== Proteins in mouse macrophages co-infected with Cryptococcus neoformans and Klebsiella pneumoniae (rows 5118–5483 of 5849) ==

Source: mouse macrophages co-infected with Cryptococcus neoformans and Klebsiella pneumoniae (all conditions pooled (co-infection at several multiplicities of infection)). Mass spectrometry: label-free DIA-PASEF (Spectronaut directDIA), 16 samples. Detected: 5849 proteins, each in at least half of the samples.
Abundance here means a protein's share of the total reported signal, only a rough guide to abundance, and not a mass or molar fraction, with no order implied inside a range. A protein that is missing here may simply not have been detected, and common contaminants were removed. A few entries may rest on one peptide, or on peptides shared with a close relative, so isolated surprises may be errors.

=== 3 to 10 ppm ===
Aasdhppt, L-aminoadipate-semialdehyde dehydrogenase-phosphopantetheinyl transferase [Q9CQF6] from Mus musculus
Acot2, Acyl-coenzyme A thioesterase 2, mitochondrial [Q9QYR9] from Mus musculus
Actr6, Actin-related protein 6 [Q9D864] from Mus musculus
Aifm2, Ferroptosis suppressor protein 1 [Q8BUE4] from Mus musculus
Alas1, 5-aminolevulinate synthase, non-specific, mitochondrial [Q8VC19] from Mus musculus
Alg2, Alpha-1,3/1,6-mannosyltransferase ALG2 [Q9DBE8] from Mus musculus
Alkbh8, tRNA (carboxymethyluridine(34)-5-O)-methyltransferase ALKBH8 [Q80Y20] from Mus musculus
Ampd3, AMP deaminase 3 [O08739] from Mus musculus
Ank2, Ankyrin-2 [Q8C8R3] from Mus musculus
Ankrd27, Ankyrin repeat domain-containing protein 27 [Q3UMR0] from Mus musculus
Arfgap3, ADP-ribosylation factor GTPase-activating protein 3 [Q9D8S3] from Mus musculus
argS, Arginine--tRNA ligase [A6TB43] from Klebsiella pneumoniae
Arid3a, AT-rich interactive domain-containing protein 3A [Q62431] from Mus musculus
Arid4a, AT-rich interactive domain-containing protein 4A [F8VPQ2] from Mus musculus
Arl6ip4, ADP-ribosylation factor-like protein 6-interacting protein 4 [Q9JM93] from Mus musculus
Arl8a, ADP-ribosylation factor-like protein 8A [Q8VEH3] from Mus musculus
Atad5, ATPase family AAA domain-containing protein 5 [Q4QY64] from Mus musculus
Atp2c1, Calcium-transporting ATPase type 2C member 1 [Q80XR2] from Mus musculus
Atpaf1, ATP synthase mitochondrial F1 complex assembly factor 1 [Q811I0] from Mus musculus
Bach1, Transcription regulator protein BACH1 [P97302] from Mus musculus
Bag3, BAG family molecular chaperone regulator 3 [Q9JLV1] from Mus musculus
Baz2b, Bromodomain adjacent to zinc finger domain protein 2B [A2AUY4] from Mus musculus
Blzf1, Golgin-45 [Q8R2X8] from Mus musculus
Brap, BRCA1-associated protein [Q99MP8] from Mus musculus
Brd1, Bromodomain-containing protein 1 [G5E8P1] from Mus musculus
Bri3, Membrane protein BRI3 [P28662] from Mus musculus
Btf3l4, Transcription factor BTF3 homolog 4 [Q9CQH7] from Mus musculus
Cab39l, Calcium-binding protein 39-like [Q9DB16] from Mus musculus
Cactin, Splicing factor Cactin [Q9CS00] from Mus musculus
Card11, Caspase recruitment domain-containing protein 11 [Q8CIS0] from Mus musculus
Cbll1, E3 ubiquitin-protein ligase Hakai [Q9JIY2] from Mus musculus
Ccdc25, Coiled-coil domain-containing protein 25 [Q78PG9] from Mus musculus
Ccdc6, Coiled-coil domain-containing protein 6 [D3YZP9] from Mus musculus
Ccdc91, Coiled-coil domain-containing protein 91 [Q9D8L5] from Mus musculus
Ccl4, C-C motif chemokine 4 [P14097] from Mus musculus
Ccnd1, G1/S-specific cyclin-D1 [P25322] from Mus musculus
Cd33, Myeloid cell surface antigen CD33 [Q63994] from Mus musculus
Cdc20, Cell division cycle protein 20 homolog [Q9JJ66] from Mus musculus
Cdca2, Cell division cycle-associated protein 2 [Q14B71] from Mus musculus
Cdk5rap1, Mitochondrial tRNA methylthiotransferase CDK5RAP1 [Q8BTW8] from Mus musculus
Cdkn2b, Cyclin-dependent kinase 4 inhibitor B [P55271] from Mus musculus
Cdpf1, Cysteine-rich DPF motif domain-containing protein 1 [Q8R3A2] from Mus musculus
Cdyl, Chromodomain Y-like protein [Q9WTK2] from Mus musculus
Cenpa, Histone H3-like centromeric protein A [O35216] from Mus musculus
Cfap36, Cilia- and flagella-associated protein 36 [Q8C6E0] from Mus musculus
Cgas, Cyclic GMP-AMP synthase [Q8C6L5] from Mus musculus
Chd2, Chromodomain-helicase-DNA-binding protein 2 [E9PZM4] from Mus musculus
Chmp1a, Charged multivesicular body protein 1a [Q921W0] from Mus musculus
Chrnb1, Acetylcholine receptor subunit beta [P09690] from Mus musculus
Ckap2, Cytoskeleton-associated protein 2 [Q3V1H1] from Mus musculus
Clk4, Dual specificity protein kinase CLK4 [O35493] from Mus musculus
Cmc2, COX assembly mitochondrial protein 2 homolog [Q8K199] from Mus musculus
Cmpk2, UMP-CMP kinase 2, mitochondrial [Q3U5Q7] from Mus musculus
CNA00650, CsbD-like domain-containing protein [Q5KQ31] from Cryptococcus neoformans
CNA00820, Conserved expressed protein [Q5KQ15] from Cryptococcus neoformans
CNA01310, Tyrosine--tRNA ligase [Q5KPW6] from Cryptococcus neoformans
CNA02450, Aspartate-semialdehyde dehydrogenase [Q5KPK7] from Cryptococcus neoformans
CNA03880, Secondary thiamine-phosphate synthase enzyme [Q5KP80] from Cryptococcus neoformans
CNA05680, Profilin [Q5KNQ6] from Cryptococcus neoformans
CNA06000, Pyrimidine-specific carbamoyl phosphate synthase-aspartate carbamoyl transferase [Q5KNM2] from Cryptococcus neoformans
CNA06020, acetylornithine transaminase [Q5KNM0] from Cryptococcus neoformans
CNA06790, Purine nucleotide biosynthesis-related protein, putative [Q5KNE3] from Cryptococcus neoformans
CNA07330, Translation initiation factor RLI1 [Q5KN88] from Cryptococcus neoformans
CNA07980, Large ribosomal subunit protein eL34 [Q5KN25] from Cryptococcus neoformans
CNB00300, Fructose-bisphosphate aldolase [Q5KMW2] from Cryptococcus neoformans
CNB02660, Phosphotransferase [Q5KM78] from Cryptococcus neoformans
CNB03100, Sterol 24-C-methyltransferase, putative [Q5KM39] from Cryptococcus neoformans
CNB04050, Glucose-6-phosphate isomerase [Q5KLU5] from Cryptococcus neoformans
CNB04720, Monothiol glutaredoxin-5, mitochondrial [Q5KLM7] from Cryptococcus neoformans
CNC02150, Translation initiation factor, putative [Q5KKR0] from Cryptococcus neoformans
CNC03840, F-type H+-transporting ATPase subunit G [Q5KK91] from Cryptococcus neoformans
CNC04690, Aminotransferase, putative [Q5KK08] from Cryptococcus neoformans
CNC05340, D-arabinitol 2-dehydrogenase, putative [Q5KJU4] from Cryptococcus neoformans
CND00100, BZIP domain-containing protein [Q5KJA0] from Cryptococcus neoformans
CND01230, Meiotic recombination-related protein, putative [Q5KIZ2] from Cryptococcus neoformans
CND01770, Expressed protein [Q5KIU0] from Cryptococcus neoformans
CND05120, Phospho-2-dehydro-3-deoxyheptonate aldolase [Q5KHW1] from Cryptococcus neoformans
CND05160, Heat shock protein HSP60, putative [Q5KHV7] from Cryptococcus neoformans
CND05840, Dihydrolipoyl dehydrogenase [Q5KHN7] from Cryptococcus neoformans
CNE00210, Inorganic pyrophosphatase [Q5KHF9] from Cryptococcus neoformans
CNE00750, ATP synthase subunit gamma [Q5KHA1] from Cryptococcus neoformans
CNE01170, Cation-transporting ATPase, putative [Q5KH58] from Cryptococcus neoformans
CNE02610, Nucleoside diphosphate kinase [Q5KGR6] from Cryptococcus neoformans
CNE04220, Nonhistone protein 6, putative [Q5KGB4] from Cryptococcus neoformans
CNF00040, Mitochondrion protein, putative [Q5KFZ6] from Cryptococcus neoformans
CNF00630, quinol--cytochrome-c reductase [Q5KFT4] from Cryptococcus neoformans
CNF02250, Arg-6 protein, mitochondrial, putative [Q5KFC2] from Cryptococcus neoformans
CNG02580, mannose-1-phosphate guanylyltransferase [Q5KDW3] from Cryptococcus neoformans
CNG03130, Elongation factor Tu [Q5KDQ7] from Cryptococcus neoformans
CNG03480, Succinate dehydrogenase [ubiquinone] iron-sulfur subunit, mitochondrial [Q5KDM0] from Cryptococcus neoformans
CNH01360, Proteasome subunit alpha type [Q5KCK7] from Cryptococcus neoformans
CNI00240, Probable enoyl-CoA hydratase, mitochondrial [Q5KC50] from Cryptococcus neoformans
CNI01180, Vacuolar proton pump subunit B [Q5KBW0] from Cryptococcus neoformans
CNI02990, Uncharacterized protein [Q5KBC7] from Cryptococcus neoformans
CNI04070, DNA-(apurinic or apyrimidinic site) endonuclease [Q5KB21] from Cryptococcus neoformans
CNJ00270, Expressed protein [Q5KAW1] from Cryptococcus neoformans
CNJ01080, ATP-dependent 6-phosphofructokinase [Q5KAN4] from Cryptococcus neoformans
CNJ01670, Sulfatase-modifying factor enzyme domain-containing protein [Q5KAH5] from Cryptococcus neoformans
CNK00280, 2,3-bisphosphoglycerate-independent phosphoglycerate mutase [Q5K9Y3] from Cryptococcus neoformans
CNK01800, Nitroreductase domain-containing protein [Q5K9I6] from Cryptococcus neoformans
CNK02220, GrpE protein homolog, mitochondrial [Q5K9E5] from Cryptococcus neoformans
CNK03240, Cytochrome c oxidase subunit V, putative [Q5K946] from Cryptococcus neoformans
CNL04280, NADH-ubiquinone oxidoreductase [Q5K8W3] from Cryptococcus neoformans
CNL05310, MICOS complex subunit MIC60 [Q5K8K8] from Cryptococcus neoformans
CNL05600, Pyruvate dehydrogenase E1 component subunit beta [Q5K8I1] from Cryptococcus neoformans
CNL06030, Protein-nucleus import-related protein, putative [Q5K8E1] from Cryptococcus neoformans
CNL06390, Zuotin, putative [Q5K8A5] from Cryptococcus neoformans
CNL06620, Expressed protein [Q5K881] from Cryptococcus neoformans
CNM01170, Ammonium-dependent carbamoyl phosphate synthetase [Q5K7V3] from Cryptococcus neoformans
CNM02240, 60S ribosomal protein L32 [Q5K7J3] from Cryptococcus neoformans
CNN00430, phosphoglucomutase (alpha-D-glucose-1,6-bisphosphate-dependent) [Q5K7B5] from Cryptococcus neoformans
CNN01770, Benzodiazapine receptor [Q5K6Y4] from Cryptococcus neoformans
CNN01940, RRM domain-containing protein [Q5K6W6] from Cryptococcus neoformans
CNN02130, Adenosine kinase [Q5K6V6] from Cryptococcus neoformans
Cnot6l, CCR4-NOT transcription complex subunit 6-like [Q8VEG6] from Mus musculus
Cnot7, CCR4-NOT transcription complex subunit 7 [Q60809] from Mus musculus
Cnot9, CCR4-NOT transcription complex subunit 9 [Q9JKY0] from Mus musculus
Cnp, 2',3'-cyclic-nucleotide 3'-phosphodiesterase [P16330] from Mus musculus
COA4, Cytochrome c oxidase assembly factor 4 homolog, mitochondrial [Q8BT51] from Mus musculus
Crtap, Cartilage-associated protein [Q9CYD3] from Mus musculus
Crybg3, Beta/gamma crystallin domain-containing protein 3 [Q80W49] from Mus musculus
Cstf2t, Cleavage stimulation factor subunit 2 tau variant [Q8C7E9] from Mus musculus
Ctsh, Pro-cathepsin H [P49935] from Mus musculus
Daglb, Diacylglycerol lipase-beta [Q91WC9] from Mus musculus
Dapk1, Death-associated protein kinase 1 [Q80YE7] from Mus musculus
Dcaf1, DDB1- and CUL4-associated factor 1 [Q80TR8] from Mus musculus
Ddias, DNA damage-induced apoptosis suppressor protein [Q6NZG4] from Mus musculus
Ddx59, Probable ATP-dependent RNA helicase DDX59 [Q9DBN9] from Mus musculus
Dennd2a, DENN domain-containing protein 2A [Q8C4S8] from Mus musculus
Dennd6a, Protein DENND6A [Q8BH65] from Mus musculus
deoC, Deoxyribose-phosphate aldolase [A6T962] from Klebsiella pneumoniae
Dgkd, Diacylglycerol kinase delta [E9PUQ8] from Mus musculus
Dhrs9, Dehydrogenase/reductase SDR family member 9 [Q58NB6] from Mus musculus
Dhx32, Putative pre-mRNA-splicing factor ATP-dependent RNA helicase DHX32 [Q8BZS9] from Mus musculus
Dph6, Diphthine--ammonia ligase [Q9CQ28] from Mus musculus
Dtl, Denticleless protein homolog [Q3TLR7] from Mus musculus
Dync1i2, Cytoplasmic dynein 1 intermediate chain 2 [O88487] from Mus musculus
Efcab6, EF-hand calcium-binding domain-containing protein 6 [Q6P1E8] from Mus musculus
Eif1, Eukaryotic translation initiation factor 1 [P48024] from Mus musculus
Elovl1, Very long chain fatty acid elongase 1 [Q9JLJ5] from Mus musculus
Emc3, ER membrane protein complex subunit 3 [Q99KI3] from Mus musculus
Ercc6, DNA excision repair protein ERCC-6 [F8VPZ5] from Mus musculus
Ets2, Protein C-ets-2 [P15037] from Mus musculus
Evl, Ena/VASP-like protein [P70429] from Mus musculus
Fam168b, Myelin-associated neurite-outgrowth inhibitor [Q80XQ8] from Mus musculus
Fancd2, Fanconi anemia group D2 protein homolog [Q80V62] from Mus musculus
Fbh1, F-box DNA helicase 1 [Q8K2I9] from Mus musculus
Fbxo6, F-box only protein 6 [Q9QZN4] from Mus musculus
Fgd3, FYVE, RhoGEF and PH domain-containing protein 3 [O88842] from Mus musculus
Flad1, FAD synthase [Q8R123] from Mus musculus
Fndc3b, Fibronectin type III domain-containing protein 3B [Q6NWW9] from Mus musculus
Fosl2, Fos-related antigen 2 [P47930] from Mus musculus
fusA, Elongation factor G [A6TEX8] from Klebsiella pneumoniae
Fxn, Frataxin, mitochondrial [O35943] from Mus musculus
Ggact, Gamma-glutamylaminecyclotransferase [Q923B0] from Mus musculus
Ggcx, Vitamin K-dependent gamma-carboxylase [Q9QYC7] from Mus musculus
Git2, ARF GTPase-activating protein GIT2 [Q9JLQ2] from Mus musculus
Glipr2, Golgi-associated plant pathogenesis-related protein 1 [Q9CYL5] from Mus musculus
Gorasp1, Golgi reassembly-stacking protein 1 [Q91X51] from Mus musculus
groEL, Chaperonin GroEL [A6TH53] from Klebsiella pneumoniae
Gstt2, Glutathione S-transferase theta-2 [Q61133] from Mus musculus
Gvin1, Interferon-induced very large GTPase 1 [Q80SU7] from Mus musculus
Hagh, Hydroxyacylglutathione hydrolase, mitochondrial [Q99KB8] from Mus musculus
Haus8, HAUS augmin-like complex subunit 8 [Q99L00] from Mus musculus
Herc2, E3 ubiquitin-protein ligase HERC2 [Q4U2R1] from Mus musculus
Hint3, Adenosine 5'-monophosphoramidase HINT3 [Q9CPS6] from Mus musculus
Hpgd, 15-hydroxyprostaglandin dehydrogenase [NAD(+)] [Q8VCC1] from Mus musculus
Hps3, BLOC-2 complex member HPS3 [Q91VB4] from Mus musculus
Hscb, Iron-sulfur cluster co-chaperone protein HscB [Q8K3A0] from Mus musculus
Ift27, Intraflagellar transport protein 27 homolog [Q9D0P8] from Mus musculus
Igf2, Insulin-like growth factor 2 [P09535] from Mus musculus
Igsf6, Immunoglobulin superfamily member 6 [P0C6B7] from Mus musculus
Ikzf3, Zinc finger protein Aiolos [O08900] from Mus musculus
Ilvbl, 2-hydroxyacyl-CoA lyase 2 [Q8BU33] from Mus musculus
Ipo13, Importin-13 [Q8K0C1] from Mus musculus
Kansl3, KAT8 regulatory NSL complex subunit 3 [A2RSY1] from Mus musculus
Kbtbd4, Kelch repeat and BTB domain-containing protein 4 [Q8R179] from Mus musculus
Kdm1b, Lysine-specific histone demethylase 1B [Q8CIG3] from Mus musculus
Kifap3, Kinesin-associated protein 3 [P70188] from Mus musculus
Kin, DNA/RNA-binding protein KIN17 [Q8K339] from Mus musculus
Klhl22, Kelch-like protein 22 [Q99JN2] from Mus musculus
Kmt2d, Histone-lysine N-methyltransferase 2D [Q6PDK2] from Mus musculus
Kras, GTPase KRas [P32883] from Mus musculus
Ldlrap1, Low density lipoprotein receptor adapter protein 1 [Q8C142] from Mus musculus
Lipe, Hormone-sensitive lipase [P54310] from Mus musculus
Lmf2, Lipase maturation factor 2 [Q8C3X8] from Mus musculus
Lpgat1, Acyl-CoA:lysophosphatidylglycerol acyltransferase 1 [Q91YX5] from Mus musculus
Lpp, Lipoma-preferred partner homolog [Q8BFW7] from Mus musculus
Lrrc8c, Volume-regulated anion channel subunit LRRC8C [Q8R502] from Mus musculus
Lsm14b, Protein LSM14 homolog B [Q8CGC4] from Mus musculus
Mad2l1bp, MAD2L1-binding protein [Q9DCX1] from Mus musculus
Madd, MAP kinase-activating death domain protein [Q80U28] from Mus musculus
Map3k7, Mitogen-activated protein kinase kinase kinase 7 [Q62073] from Mus musculus
Map4k5, Mitogen-activated protein kinase kinase kinase kinase 5 [Q8BPM2] from Mus musculus
Mapk7, Mitogen-activated protein kinase 7 [Q9WVS8] from Mus musculus
Mbd1, Methyl-CpG-binding domain protein 1 [Q9Z2E2] from Mus musculus
Mcrs1, Microspherule protein 1 [Q99L90] from Mus musculus
Mcur1, Mitochondrial calcium uniporter regulator 1 [Q9CXD6] from Mus musculus
Mdp1, Magnesium-dependent phosphatase 1 [Q9D967] from Mus musculus
Mea1, Male-enhanced antigen 1 [Q64327] from Mus musculus
Med12, Mediator of RNA polymerase II transcription subunit 12 [A2AGH6] from Mus musculus
MET3, Sulfate adenylyltransferase [P0CN04] from Cryptococcus neoformans
Mif4gd, MIF4G domain-containing protein [Q3UBZ5] from Mus musculus
Mink1, Misshapen-like kinase 1 [Q9JM52] from Mus musculus
Mios, GATOR2 complex protein MIOS [Q8VE19] from Mus musculus
Mllt11, Protein AF1q [P97783] from Mus musculus
Mnt, Max-binding protein MNT [O08789] from Mus musculus
Mocs1, Molybdenum cofactor biosynthesis protein 1 [Q5RKZ7] from Mus musculus
Mrgbp, MRG/MORF4L-binding protein [Q9DAT2] from Mus musculus
Mrpl30, Large ribosomal subunit protein uL30m [Q9D7N6] from Mus musculus
Mrrf, Ribosome-recycling factor, mitochondrial [Q9D6S7] from Mus musculus
Mrtfb, Myocardin-related transcription factor B [P59759] from Mus musculus
Msh3, DNA mismatch repair protein Msh3 [P13705] from Mus musculus
Msi2, RNA-binding protein Musashi homolog 2 [Q920Q6] from Mus musculus
Mt2, Metallothionein-2 [P02798] from Mus musculus
Mtg1, Mitochondrial ribosome-associated GTPase 1 [Q8R2R6] from Mus musculus
Mtm1, Myotubularin [Q9Z2C5] from Mus musculus
Mtrf1, Peptide chain release factor 1, mitochondrial [Q8K126] from Mus musculus
Mvk, Mevalonate kinase [Q9R008] from Mus musculus
Myo19, Unconventional myosin-XIX [Q5SV80] from Mus musculus
Nbeal2, Neurobeachin-like protein 2 [Q6ZQA0] from Mus musculus
Nckap5l, Nck-associated protein 5-like [Q6GQX2] from Mus musculus
Ncoa6, Nuclear receptor coactivator 6 [Q9JL19] from Mus musculus
Ndor1, NADPH-dependent diflavin oxidoreductase 1 [A2AI05] from Mus musculus
Ndufab1, Acyl carrier protein, mitochondrial [Q9CR21] from Mus musculus
Neu1, Sialidase-1 [O35657] from Mus musculus
Nfkbib, NF-kappa-B inhibitor beta [Q60778] from Mus musculus
Nfkbiz, NF-kappa-B inhibitor zeta [Q9EST8] from Mus musculus
Nme6, Nucleoside diphosphate kinase 6 [O88425] from Mus musculus
Nopchap1, NOP protein chaperone 1 [Q9CX66] from Mus musculus
Notch2, Neurogenic locus notch homolog protein 2 [O35516] from Mus musculus
Nsd3, Histone-lysine N-methyltransferase NSD3 [Q6P2L6] from Mus musculus
Nsl1, Kinetochore-associated protein NSL1 homolog [Q8K305] from Mus musculus
Nsmce1, Non-structural maintenance of chromosomes element 1 homolog [Q9D720] from Mus musculus
ompX, Outer membrane protein X [A6T6Q8] from Klebsiella pneumoniae
Osbpl1a, Oxysterol-binding protein-related protein 1 [Q91XL9] from Mus musculus
Pacc1, Proton-activated chloride channel [Q9D771] from Mus musculus
Pag1, Phosphoprotein associated with glycosphingolipid-enriched microdomains 1 [Q3U1F9] from Mus musculus
Pank3, Pantothenate kinase 3 [Q8R2W9] from Mus musculus
Pank4, 4'-phosphopantetheine phosphatase [Q80YV4] from Mus musculus
Parp4, Protein mono-ADP-ribosyltransferase PARP4 [E9PYK3] from Mus musculus
Pask, PAS domain-containing serine/threonine-protein kinase [Q8CEE6] from Mus musculus
Pax3, Paired box protein Pax-3 [P24610] from Mus musculus
Pdf, Peptide deformylase, mitochondrial [S4R2K0] from Mus musculus
Pea15, Astrocytic phosphoprotein PEA-15 [Q62048] from Mus musculus
pgk, Phosphoglycerate kinase [A6TDT1] from Klebsiella pneumoniae
Pgpep1, Pyroglutamyl-peptidase 1 [Q9ESW8] from Mus musculus
Phaf1, Phagosome assembly factor 1 [Q922R1] from Mus musculus
Pias1, E3 SUMO-protein ligase PIAS1 [O88907] from Mus musculus
Pias2, E3 SUMO-protein ligase PIAS2 [Q8C5D8] from Mus musculus
Pign, GPI ethanolamine phosphate transferase 1 [Q9R1S3] from Mus musculus
Pitpnm1, Membrane-associated phosphatidylinositol transfer protein 1 [O35954] from Mus musculus
Plcb2, 1-phosphatidylinositol 4,5-bisphosphate phosphodiesterase beta-2 [A3KGF7] from Mus musculus
Plcg1, 1-phosphatidylinositol 4,5-bisphosphate phosphodiesterase gamma-1 [Q62077] from Mus musculus
Plekhm1, Pleckstrin homology domain-containing family M member 1 [Q7TSI1] from Mus musculus
Pml, Protein PML [Q60953] from Mus musculus
Polr2j, DNA-directed RNA polymerase II subunit RPB11 [O08740] from Mus musculus
Polr2m, DNA-directed RNA polymerase II subunit GRINL1A [Q6P6I6] from Mus musculus
Ppp1r2, Protein phosphatase inhibitor 2 [Q9DCL8] from Mus musculus
Pptc7, Protein phosphatase PTC7 homolog [Q6NVE9] from Mus musculus
Prkab1, 5'-AMP-activated protein kinase subunit beta-1 [Q9R078] from Mus musculus
Prpf39, Pre-mRNA-processing factor 39 [Q8K2Z2] from Mus musculus
Ptpn18, Tyrosine-protein phosphatase non-receptor type 18 [Q61152] from Mus musculus
Ptprq, Phosphatidylinositol phosphatase PTPRQ [P0C5E4] from Mus musculus
Pxk, PX domain-containing protein kinase-like protein [Q8BX57] from Mus musculus
Q9CWU4, UPF0690 protein C1orf52 homolog from Mus musculus
Rab13, Ras-related protein Rab-13 [Q9DD03] from Mus musculus
Rab24, Ras-related protein Rab-24 [P35290] from Mus musculus
Rassf5, Ras association domain-containing protein 5 [Q5EBH1] from Mus musculus
Rbks, Ribokinase [Q8R1Q9] from Mus musculus
Rbm43, RNA-binding protein 43 [Q99J64] from Mus musculus
Recql4, ATP-dependent DNA helicase Q4 [Q75NR7] from Mus musculus
Reep5, Receptor expression-enhancing protein 5 [Q60870] from Mus musculus
Reps1, RalBP1-associated Eps domain-containing protein 1 [O54916] from Mus musculus
Rgs3, Regulator of G-protein signaling 3 [Q9DC04] from Mus musculus
Rnaset2a/Rnaset2b, Ribonuclease T2-A [C0HKG5] from Mus musculus
Rnf14, E3 ubiquitin-protein ligase RNF14 [Q9JI90] from Mus musculus
Rnf31, E3 ubiquitin-protein ligase RNF31 [Q924T7] from Mus musculus
Romo1, Reactive oxygen species modulator 1 [P60603] from Mus musculus
rplF, Large ribosomal subunit protein uL6 [A6TEV7] from Klebsiella pneumoniae
rplI, Large ribosomal subunit protein bL9 [A6THB4] from Klebsiella pneumoniae
Rprd2, Regulation of nuclear pre-mRNA domain-containing protein 2 [Q6NXI6] from Mus musculus
RPS1, Small ribosomal subunit protein eS1 [P0CQ58] from Cryptococcus neoformans
rpsC, Small ribosomal subunit protein uS3 [A6TEW6] from Klebsiella pneumoniae
rpsJ, Small ribosomal subunit protein uS10 [A6TEX3] from Klebsiella pneumoniae
Rrn3, RNA polymerase I-specific transcription initiation factor RRN3 [B2RS91] from Mus musculus
Rrp36, Ribosomal RNA processing protein 36 homolog [Q3UFY0] from Mus musculus
Sacs, Sacsin [Q9JLC8] from Mus musculus
Sap130, Histone deacetylase complex subunit SAP130 [Q8BIH0] from Mus musculus
Sapcd2, Suppressor APC domain-containing protein 2 [Q9D818] from Mus musculus
Scaf4, SR-related and CTD-associated factor 4 [Q7TSH6] from Mus musculus
Siae, Sialate O-acetylesterase [P70665] from Mus musculus
Skil, Ski-like protein [Q60665] from Mus musculus
Slc28a2, Sodium/nucleoside cotransporter 2 [O88627] from Mus musculus
Slc30a7, Zinc transporter 7 [Q9JKN1] from Mus musculus
Slc38a2, Sodium-coupled neutral amino acid symporter 2 [Q8CFE6] from Mus musculus
Slc5a6, Sodium-dependent multivitamin transporter [Q5U4D8] from Mus musculus
Slirp, SRA stem-loop-interacting RNA-binding protein, mitochondrial [Q9D8T7] from Mus musculus
Snx7, Sorting nexin-7 [Q9CY18] from Mus musculus
Stk11ip, Serine/threonine-protein kinase 11-interacting protein [Q3TAA7] from Mus musculus
Stk17b, Serine/threonine-protein kinase 17B [Q8BG48] from Mus musculus
Stx2, Syntaxin-2 [Q00262] from Mus musculus
Synrg, Synergin gamma [Q5SV85] from Mus musculus
Tab2, TGF-beta-activated kinase 1 and MAP3K7-binding protein 2 [Q99K90] from Mus musculus
Tada3, Transcriptional adapter 3 [Q8R0L9] from Mus musculus
Taf1b, TATA box-binding protein-associated factor RNA polymerase I subunit B [P97358] from Mus musculus
Taf8, Transcription initiation factor TFIID subunit 8 [Q9EQH4] from Mus musculus
Tanc1, Protein TANC1 [Q0VGY8] from Mus musculus
Tbc1d1, TBC1 domain family member 1 [Q60949] from Mus musculus
Tbc1d25, TBC1 domain family member 25 [A1A5B6] from Mus musculus
Tbc1d31, TBC1 domain family member 31 [Q6NXY1] from Mus musculus
Tbpl1, TATA box-binding protein-like 1 [P62340] from Mus musculus
Tdrd3, Tudor domain-containing protein 3 [Q91W18] from Mus musculus
Tent2, Poly(A) RNA polymerase GLD2 [Q91YI6] from Mus musculus
Terf2ip, Telomeric repeat-binding factor 2-interacting protein 1 [Q91VL8] from Mus musculus
Tfeb, Transcription factor EB [Q9R210] from Mus musculus
TIF34, Eukaryotic translation initiation factor 3 subunit I [P0CS32] from Cryptococcus neoformans
TIM10, Mitochondrial import inner membrane translocase subunit TIM10 [P0CR98] from Cryptococcus neoformans
Tmed1, Transmembrane emp24 domain-containing protein 1 [Q3V009] from Mus musculus
Tmed2, Transmembrane emp24 domain-containing protein 2 [Q9R0Q3] from Mus musculus
Tmed3, Transmembrane emp24 domain-containing protein 3 [Q78IS1] from Mus musculus
Tmem115, Transmembrane protein 115 [Q9WUH1] from Mus musculus
Tmem135, Transmembrane protein 135 [Q9CYV5] from Mus musculus
Tmem167a, Protein kish-A [Q9CR64] from Mus musculus
Tnfrsf1b, Tumor necrosis factor receptor superfamily member 1B [P25119] from Mus musculus
Tnip1, TNFAIP3-interacting protein 1 [Q9WUU8] from Mus musculus
Tomm5, Mitochondrial import receptor subunit TOM5 homolog [B1AXP6] from Mus musculus
Trim65, E3 ubiquitin-protein ligase TRIM65 [Q8BFW4] from Mus musculus
Trio, Triple functional domain protein [Q0KL02] from Mus musculus
Trmt11, tRNA (guanine(10)-N(2))-methyltransferase TRMT11 [Q9CWH5] from Mus musculus
Tspyl1, Testis-specific Y-encoded-like protein 1 [O88852] from Mus musculus
Tst, Thiosulfate sulfurtransferase [P52196] from Mus musculus
Ttc33, Tetratricopeptide repeat protein 33 [Q9D6K7] from Mus musculus
Tti1, TELO2-interacting protein 1 homolog [Q91V83] from Mus musculus
Tut7, Terminal uridylyltransferase 7 [Q5BLK4] from Mus musculus
Txndc15, Thioredoxin domain-containing protein 15 [Q6P6J9] from Mus musculus
Ube2j2, Ubiquitin-conjugating enzyme E2 J2 [Q6P073] from Mus musculus
Ublcp1, Ubiquitin-like domain-containing CTD phosphatase 1 [Q8BGR9] from Mus musculus
Ubr3, E3 ubiquitin-protein ligase UBR3 [Q5U430] from Mus musculus
Ung, Uracil-DNA glycosylase [P97931] from Mus musculus
Usf2, Upstream stimulatory factor 2 [Q64705] from Mus musculus
Usp3, Ubiquitin carboxyl-terminal hydrolase 3 [Q91W36] from Mus musculus
Usp34, Ubiquitin carboxyl-terminal hydrolase 34 [Q6ZQ93] from Mus musculus
Vamp3, Vesicle-associated membrane protein 3 [P63024] from Mus musculus
Vps26c, Vacuolar protein sorting-associated protein 26C [O35075] from Mus musculus
Wdr54, WD repeat-containing protein 54 [Q9R0D8] from Mus musculus
Wdr90, WD repeat-containing protein 90 [Q6ZPG2] from Mus musculus
Wwox, WW domain-containing oxidoreductase [Q91WL8] from Mus musculus
Xpo6, Exportin-6 [Q924Z6] from Mus musculus
Yeats2, YEATS domain-containing protein 2 [Q3TUF7] from Mus musculus
Ythdc2, 3'-5' RNA helicase YTHDC2 [B2RR83] from Mus musculus
Zc3h14, Zinc finger CCCH domain-containing protein 14 [Q8BJ05] from Mus musculus
Zcchc17, Zinc finger CCHC domain-containing protein 17 [Q9ESX4] from Mus musculus
Zfand2b, AN1-type zinc finger protein 2B [Q91X58] from Mus musculus
Zfp36l1, mRNA decay activator protein ZFP36L1 [P23950] from Mus musculus
Zfyve26, Zinc finger FYVE domain-containing protein 26 [Q5DU37] from Mus musculus
Zgpat, Zinc finger CCCH-type with G patch domain-containing protein [Q8VDM1] from Mus musculus
Zmpste24, CAAX prenyl protease 1 homolog [Q80W54] from Mus musculus
Zmym2, Zinc finger MYM-type protein 2 [Q9CU65] from Mus musculus
Znf22, Zinc finger protein 22 [Q9ERU3] from Mus musculus
Znf428, Zinc finger protein 428 [Q8C1M2] from Mus musculus
Znf592, Zinc finger protein 592 [Q8BHZ4] from Mus musculus
Znrf2, E3 ubiquitin-protein ligase ZNRF2 [Q71FD5] from Mus musculus
Zscan21, Zinc finger and SCAN domain-containing protein 21 [Q07231] from Mus musculus
Zswim8, Zinc finger SWIM domain-containing protein 8 [Q3UHH1] from Mus musculus
Zzef1, Zinc finger ZZ-type and EF-hand domain-containing protein 1 [Q5SSH7] from Mus musculus